**Oryza sativa OsJ_17184, Dihydrolipoyl dehydrogenase [B9FMK1]**

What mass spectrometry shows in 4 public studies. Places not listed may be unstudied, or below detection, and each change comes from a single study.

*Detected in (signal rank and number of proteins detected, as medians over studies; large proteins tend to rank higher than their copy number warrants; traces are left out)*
leaf — #800 of 7700 (2 studies, 550 to 1000)
seed — #1100 of 6000 (1 study)
cultured cells — #690 of 1900 (1 study)

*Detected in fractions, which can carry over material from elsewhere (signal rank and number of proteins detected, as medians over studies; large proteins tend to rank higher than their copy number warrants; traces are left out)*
leaf sheath, plasma membrane — #56 of 1900 (1 study)
leaf, plasma membrane — #140 of 2000 (1 study)